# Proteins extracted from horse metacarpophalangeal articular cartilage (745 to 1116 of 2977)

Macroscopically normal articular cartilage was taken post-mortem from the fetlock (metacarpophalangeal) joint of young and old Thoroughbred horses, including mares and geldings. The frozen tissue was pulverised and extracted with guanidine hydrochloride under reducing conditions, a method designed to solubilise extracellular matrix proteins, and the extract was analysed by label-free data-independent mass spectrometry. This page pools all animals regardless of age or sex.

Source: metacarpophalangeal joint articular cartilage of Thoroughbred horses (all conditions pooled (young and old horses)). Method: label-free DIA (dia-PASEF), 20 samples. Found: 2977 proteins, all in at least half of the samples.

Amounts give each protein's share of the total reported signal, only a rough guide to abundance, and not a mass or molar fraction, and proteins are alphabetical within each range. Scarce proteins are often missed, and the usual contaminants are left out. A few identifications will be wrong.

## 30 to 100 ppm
A0A5F5PJ00 (Ig-like domain-containing protein); A0A9L0SX36 (Uncharacterized protein); AAMDC (Adiposis associated Mth938 domain containing); AARSD1 (Alanyl-tRNA synthetase domain containing 1); ACAT1 (Acetyl-CoA acetyltransferase, mitochondrial); ACTR3 (Actin-related protein 3); ACY1 (N-acyl-aliphatic-L-amino acid amidohydrolase); ADAMTS5 (ADAM metallopeptidase with thrombospondin type 1 motif 5); ADRM1 (ADRM1 26S proteasome ubiquitin receptor); AFM (Afamin).
AGRN (Agrin); AIFM1 (Apoptosis inducing factor mitochondria associated 1); AIMP1 (Aminoacyl tRNA synthetase complex interacting multifunctional protein 1); ALDH6A1 (methylmalonate-semialdehyde dehydrogenase (CoA acylating)); ALOX12 (Arachidonate 12-lipoxygenase, 12S type); ANGPTL2 (Angiopoietin like 2); ANXA3 (Annexin); AP2A1 (AP-2 complex subunit alpha); AP2B1 (AP complex subunit beta); APOA2 (Apolipoprotein A-II).
APOA4 (Apolipoprotein A-IV); ARF4 (ADP-ribosylation factor); ARHGAP1 (Rho GTPase activating protein 1); ARHGEF1 (Rho guanine nucleotide exchange factor 1); ARPC2 (Arp2/3 complex 34 kDa subunit); ATP2B4 (Calcium-transporting ATPase); ATP5F1C (ATP synthase subunit gamma); ATP5PD (ATP synthase subunit d, mitochondrial); ATP5PO (ATP synthase subunit O, mitochondrial); ATP6V1A (H(+)-transporting two-sector ATPase).
ATP6V1B2 (Vacuolar proton pump subunit B); BLVRA (Biliverdin reductase A); BPGM (Phosphoglycerate mutase); BPIFA2 (BPI fold containing family A member 2); BST1 (ADP-ribosyl cyclase/cyclic ADP-ribose hydrolase); BUB3 (Mitotic checkpoint protein BUB3); C1QA (Complement C1q subcomponent subunit A); C2 (Complement C2); C4BPA (Complement component 4 binding protein alpha); C7H11orf54 (Chromosome 7 C11orf54 homolog).
C8B (Complement component C8 beta chain); C9 (Complement component C9); CAB39L (Calcium binding protein 39 like); CAD (CAD protein); CALU (Calumenin); CAMK2A (calcium/calmodulin-dependent protein kinase); CAND1 (Cullin-associated NEDD8-dissociated protein 1); CAP1 (Adenylyl cyclase-associated protein); CAPN1 (Calpain-1 catalytic subunit); CAV1 (Caveolin-1).
CAV2 (Caveolin-2); CCN1 (CCN family member 1); CCN5 (Cellular communication network factor 5); CCT4 (T-complex protein 1 subunit delta); CCT5 (T-complex protein 1 subunit epsilon); CCT6A (T-complex protein 1 subunit zeta); CCT7 (T-complex protein 1 subunit eta); CD109 (CD109 molecule); CDC37 (Hsp90 co-chaperone Cdc37); CEMIP (Cell migration inducing hyaluronidase 1).
CHMP4B (Charged multivesicular body protein 4B); CHST14 (Carbohydrate sulfotransferase); CIRBP (Cold-inducible RNA-binding protein); CNN3 (Calponin); CNP (2',3'-cyclic-nucleotide 3'-phosphodiesterase); CNPY2 (Canopy FGF signaling regulator 2); COL27A1 (Collagen type XXVII alpha 1 chain); COL9A3 (Collagen type IX alpha 3 chain); COLEC12 (Collectin-12); COPB1 (Coatomer subunit beta).
COPS6 (COP9 signalosome complex subunit 6); CORO1C (Coronin); CP (Ceruloplasmin); CPB2 (Carboxypeptidase B2); CRISPLD1 (Cysteine rich secretory protein LCCL domain containing 1); CRP (Pentraxin family member); CRYAB (Alpha-crystallin B chain); CSNK2A1 (non-specific serine/threonine protein kinase); CYFIP1 (Cytoplasmic FMR1-interacting protein); DCTN4 (Dynactin subunit 4).
DDAH2 (dimethylargininase); DDB1 (DNA damage-binding protein 1); DDX1 (ATP-dependent RNA helicase); DDX23 (RNA helicase); DDX6 (RNA helicase); DECR1 (2,4-dienoyl-CoA reductase 1); defb3 (Beta defensin 3); DES (Desmin); DHRS11 (Dehydrogenase/reductase 11); DHX16 (RNA helicase).
DLG1 (Discs large MAGUK scaffold protein 1); DNASE1L3 (Deoxyribonuclease); DRAP1 (DR1 associated protein 1); EHD3 (EH domain containing 3); EHD4 (EH domain containing 4); EIF2S1 (Eukaryotic translation initiation factor 2 subunit 1); EIF3A (Eukaryotic translation initiation factor 3 subunit A); EIF3B (Eukaryotic translation initiation factor 3 subunit B); EIF3D (Eukaryotic translation initiation factor 3 subunit D); EIF3I (Eukaryotic translation initiation factor 3 subunit I).
EIF4A1 (ATP-dependent RNA helicase); EIF4A3 (Eukaryotic initiation factor 4A-III); EIF5 (Eukaryotic translation initiation factor 5); EMILIN3 (Elastin microfibril interfacer 3); ENOPH1 (Enolase-phosphatase E1); ENPP2 (Ectonucleotide pyrophosphatase/phosphodiesterase 2); EPB41L1 (Erythrocyte membrane protein band 4.1 like 1); EPB41L2 (Erythrocyte membrane protein band 4.1 like 2); EPHX1 (Epoxide hydrolase 1); EPRS1 (Glutamyl-prolyl-tRNA synthetase 1).
ERH (Enhancer of rudimentary homolog); ESYT2 (Extended synaptotagmin 2); ETF1 (Eukaryotic peptide chain release factor subunit 1); F6V4F0 (Beta/alpha-defensin C-terminal domain-containing protein); FABP3 (Fatty acid-binding protein, heart); FAM162A (Protein FAM162A); FARSB (Phenylalanine--tRNA ligase beta subunit); FBLN2 (Fibulin 2); FBXO2 (F-box protein 2); FGF1 (Multifunctional fusion protein).
FH (Fumarate hydratase, mitochondrial); FHL1 (Four and a half LIM domains 1); FKBP9 (peptidylprolyl isomerase); FOLR2 (Folate receptor beta); FUBP1 (Far upstream element binding protein 1); FYTTD1 (UAP56-interacting factor); GALK1 (Galactokinase 1); GAPDHS (Glyceraldehyde-3-phosphate dehydrogenase); GGCX (Vitamin K-dependent gamma-carboxylase); GLA (Alpha-galactosidase).
GLB1 (Beta-galactosidase); GNG10 (Guanine nucleotide-binding protein subunit gamma); GNL1 (Guanine nucleotide-binding protein-like 1); GOLPH3 (Golgi phosphoprotein 3); GPNMB (Glycoprotein nmb); GPX4 (Glutathione peroxidase); GRN (Granulin); GSS (Glutathione synthetase); H1-12 (H1.12 linker histone, cluster member); HDAC2 (Histone deacetylase 2).
HDGF (Heparin binding growth factor); HDGFL3 (HDGF like 3); HEXB (Beta-hexosaminidase); HK1 (hexokinase); HNRNPDL (Heteroous nuclear ribonucleoprotein D like); HNRNPH2 (Heteroous nuclear ribonucleoprotein H2); HNRNPL (Heteroous nuclear ribonucleoprotein L); HPRT1 (Hypoxanthine phosphoribosyltransferase); HSD17B12 (Very-long-chain 3-oxoacyl-CoA reductase); HSPA4 (Heat shock 70 kDa protein 4).
HSPA9 (Stress-70 protein, mitochondrial); HYI (Putative hydroxypyruvate isomerase); IDH2 (Isocitrate dehydrogenase); IGFBP5 (Insulin-like growth factor-binding protein 5); IGFBP6 (Insulin like growth factor binding protein 6); ILF2 (Interleukin enhancer binding factor 2); ILK (Integrin-linked protein kinase); IMMT (MICOS complex subunit MIC60); INMT (Indolethylamine N-methyltransferase); ITGB1 (Integrin beta).
ITGB5 (Integrin beta); ITGBL1 (Integrin subunit beta like 1); ITIH4 (Inter-alpha-trypsin inhibitor heavy chain 4); KARS1 (Lysine--tRNA ligase); KHDRBS1 (KH RNA binding domain containing, signal transduction associated 1); KHSRP (KH-type splicing regulatory protein); LAMP1 (Lysosomal associated membrane protein 1); LANCL1 (Glutathione S-transferase LANCL1); LGALS1 (Galectin); LIMS1 (LIM and senescent cell antigen-like-containing domain protein).
LMAN2 (Lectin, mannose binding 2); LOC100049798 (Ig-like domain-containing protein); LOC100050355 (Ubiquitin carboxyl-terminal hydrolase); LOC100058290 (Glutathione S-transferase); LOC100059927 (60S ribosomal protein L7a); LOC100060815 (Sushi domain-containing protein); LOC100065786 (Small ribosomal subunit protein eS17); LOC100067491 (Solute carrier family 23 member 2); LOC100147109 (C-type lectin domain-containing protein); LOC100147364 (2-iminobutanoate/2-iminopropanoate deaminase).
LOC102149234 (Adenylyl cyclase-associated protein); LOC111770931 (Acid ceramidase); LOC111772162 (RRM domain-containing protein); LOC111772300 (Acidic leucine-rich nuclear phosphoprotein 32 family member); LOXL4 (Lysyl oxidase like 4); LRG1 (Leucine rich alpha-2-glycoprotein 1); LRRC57 (Leucine rich repeat containing 57); LTBP4 (Latent transforming growth factor beta binding protein 4); LUC7L2 (LUC7 like 2, pre-mRNA splicing factor); LYPLA1 (Acyl-protein thioesterase 1).
MACROH2A2 (Core histone macro-H2A); MAGED2 (MAGE family member D2); MANF (Mesencephalic astrocyte derived neurotrophic factor); MAPK3 (Mitogen-activated protein kinase); MAT2B (Methionine adenosyltransferase 2 subunit beta); MATN2 (Matrilin 2); MBNL1 (Muscleblind like splicing regulator 1); MFAP4 (Microfibril associated protein 4); MMP14 (Matrix metallopeptidase 14); MMP3 (Stromelysin-1).
MPST (Sulfurtransferase); MRC2 (Mannose receptor C type 2); MRGPRF (MAS related GPR family member F); MTAP (S-methyl-5'-thioadenosine phosphorylase); MTDH (Metadherin); MYDGF (Myeloid derived growth factor); MYL3 (Myosin light chain 3); NACA (NAC-A/B domain-containing protein); NAMPT (Nicotinamide phosphoribosyltransferase); NAP1L4 (Nucleosome assembly protein 1 like 4).
NARS1 (Asparagine--tRNA ligase, cytoplasmic); NCSTN (Nicastrin); NEDD8 (Ubiquitin-like protein NEDD8); NFIX (Nuclear factor 1); NGEF (Neuronal guanine nucleotide exchange factor); NHP2 (Ribonucloprotein); NIPSNAP2 (Nipsnap homolog 2); NIT2 (Omega-amidase NIT2); NMRAL1 (NmrA-like family domain-containing protein 1); NONO (Non-POU domain containing octamer binding).
NOP58 (NOP58 ribonucleoprotein); NPM1 (Nucleophosmin); NQO1 (NAD(P)H dehydrogenase [quinone] 1); NUDT21 (Cleavage and polyadenylation specificity factor subunit 5); NUTF2 (Nuclear transport factor 2); OLA1 (Obg-like ATPase 1); OSBP (Oxysterol binding protein); OXCT1 (3-oxoacid CoA-transferase); P4HA2 (procollagen-proline 4-dioxygenase); PABPC4 (Polyadenylate-binding protein).
PDAP1 (PDGFA associated protein 1); PDCD10 (Programmed cell death 10); PDCD5 (Programmed cell death 5); PDHA1 (Pyruvate dehydrogenase E1 component subunit alpha); PDIA5 (protein disulfide-isomerase); PDXK (Pyridoxal kinase); PEF1 (Peflin); PFDN1 (Prefoldin subunit 1); PFKM (ATP-dependent 6-phosphofructokinase); PGK2 (Phosphoglycerate kinase 2).
PGM2 (Phosphoglucomutase 2); PHLDB1 (Pleckstrin homology like domain family B member 1); PHOSPHO1 (Phosphoethanolamine/phosphocholine phosphatase 1); PITHD1 (PITH domain containing 1); PLA2G2A (Phospholipase A2); PLCG2 (1-phosphatidylinositol 4,5-bisphosphate phosphodiesterase gamma); PLIN3 (Perilipin 3); PLOD1 (Procollagen-lysine,2-oxoglutarate 5-dioxygenase 1); PLPBP (Pyridoxal phosphate homeostasis protein); PMM2 (Phosphomannomutase).
PPIL1 (Peptidyl-prolyl cis-trans isomerase); PPP2R1A (Protein phosphatase 2 scaffold subunit Aalpha); PPP3CA (Serine/threonine-protein phosphatase); PPT1 (Palmitoyl-protein thioesterase 1); PRAF2 (PRA1 family protein); PRKCA (Protein kinase C); PRMT5 (Protein arginine N-methyltransferase 5); PRPF38B (Pre-mRNA processing factor 38B); PSIP1 (PC4 and SFRS1-interacting protein); PSMA2 (Proteasome subunit alpha type).
PSMA4 (Proteasome subunit alpha type); PSMB2 (Proteasome subunit beta); PSMB3 (Proteasome subunit beta); PSMB5 (Proteasome subunit beta); PSMB7 (Proteasome subunit beta); PSMC5 (26S proteasome regulatory subunit 8); PSMD13 (26S proteasome non-ATPase regulatory subunit 13); PSMD14 (Proteasome 26S subunit, non-ATPase 14); PSMD4 (26S proteasome non-ATPase regulatory subunit 4); PSMD7 (Proteasome 26S subunit, non-ATPase 7).
PSMD9 (26S proteasome non-ATPase regulatory subunit 9); PSME1 (Proteasome activator complex subunit 1); PSMF1 (Proteasome inhibitor PI31 subunit); PTER (Phosphotriesterase-related protein); PTGR2 (Prostaglandin reductase 2); PTN (Pleiotrophin); PTPA (Serine/threonine-protein phosphatase 2A activator); PURA (Purine rich element binding protein A); QDPR (Quinoid dihydropteridine reductase); RAB14 (Ras-related protein Rab-14).
RAB22A (RAB22A, member RAS onco family); RAB2B (RAB2B, member RAS onco family); RAB6A (RAB6A, member RAS onco family); RAD23B (UV excision repair protein RAD23); RALB (Ras-related protein Ral-B); RANBP1 (RAN binding protein 1); RARS1 (Arginine--tRNA ligase, cytoplasmic); RBBP4 (RB binding protein 4, chromatin remodeling factor); RBM3 (RNA binding motif protein 3); RBM39 (RNA binding motif protein 39).
RBM8A (RNA binding motif protein 8A); RIT1 (Ras like without CAAX 1); RNPS1 (RNA-binding protein with serine-rich domain 1); RPL36AL (60S ribosomal protein L36a); RPN1 (Dolichyl-diphosphooligosaccharide--protein glycosyltransferase subunit 1); RTCB (RNA-splicing ligase RtcB homolog); RUVBL1 (RuvB-like helicase); RUVBL2 (RuvB-like helicase); S100A16 (Protein S100); S100A8 (EF-hand domain-containing protein).
S100B (Protein S100); S1PR2 (Sphingosine-1-phosphate receptor 2); SAFB2 (Scaffold attachment factor B2); SAR1A (GTP-binding protein SAR1a); SARNP (SAP domain containing ribonucleoprotein); SCP2 (Sterol carrier protein 2); SCPEP1 (Carboxypeptidase); SCRN2 (Secernin-2); SCUBE1 (Signal peptide, CUB domain and EGF like domain containing 1); SDCBP (Syndecan binding protein).
SEC22B (SEC22 homolog B, vesicle trafficking protein); SEC23A (Protein transport protein SEC23); SEC23IP (SEC23 interacting protein); SEC31A (Protein transport protein Sec31A); SERBP1 (SERPINE1 mRNA binding protein 1); SERPINB6 (Serpin B6); SERPINF2 (Serpin family F member 2); SFPQ (Splicing factor proline and glutamine rich); SH3GL1 (Endophilin-A2); SKP1 (S-phase kinase-associated protein 1).
SLC25A3 (Solute carrier family 25 member 3); SLC49A3 (ATP synthase subunit e, mitochondrial); SNRPA1 (Small nuclear ribonucleoprotein polypeptide A'); SNTB2 (Syntrophin beta 2); SNU13 (Ribonucloprotein); SNX2 (Sorting nexin-2); SPR (Sepiapterin reductase); SRP54 (Signal recognition particle 54 kDa protein); SRRM1 (Serine and arginine repetitive matrix 1); SRSF4 (Serine and arginine rich splicing factor 4).
SSR4 (Translocon-associated protein subunit delta); STIP1 (Stress-induced-phosphoprotein 1); STT3A (Dolichyl-diphosphooligosaccharide--protein glycosyltransferase subunit STT3A); STT3B (dolichyl-diphosphooligosaccharide--protein glycotransferase); SWAP70 (Switching B cell complex subunit SWAP70); TCEA1 (Transcription elongation factor); TFG (Trafficking from ER to golgi regulator); THBS3 (Thrombospondin 3); THSD4 (Thrombospondin type 1 domain containing 4); TIMP2 (Metalloproteinase inhibitor 2).
TMED10 (Transmembrane emp24 domain-containing protein 10); TMED9 (Transmembrane p24 trafficking protein 9); TMSB4 (Thymosin beta-4); TPD52L2 (TPD52 like 2); TPP1 (Tripeptidyl peptidase 1); TPPP3 (Tubulin polymerization-promoting protein family member 3); TPT1 (Translationally-controlled tumor protein); TRAF2 (TNF receptor associated factor 2); TRIM28 (Tripartite motif containing 28); TSN (Translin).
TSNAX (Translin-associated protein X); TST (Sulfurtransferase); TTC38 (Tetratricopeptide repeat protein 38); TUBB6 (Tubulin beta chain); TXNL1 (Thioredoxin like 1); U2AF2 (Splicing factor U2AF subunit); UBE2M (Ubiquitin conjugating enzyme E2 M); UFD1 (Ubiquitin recognition factor in ER associated degradation 1); UNK (Unk zinc finger); UROD (Uroporphyrinogen decarboxylase).
VDAC3 (Voltage-dependent anion-selective channel protein 3); VPS25 (Vacuolar protein sorting 25 homolog); VPS26A (VPS26, retromer complex component A); VPS35 (Vacuolar protein sorting-associated protein 35); VPS4B (vesicle-fusing ATPase); WARS1 (Tryptophan--tRNA ligase, cytoplasmic); WBP2 (WW domain binding protein 2); WDR77 (Methylosome protein WDR77); XRCC1 (X-ray repair cross complementing 1); XYLT1 (Xylosyltransferase 1).
YBX1 (Y-box-binding protein 1); YES1 (Tyrosine-protein kinase).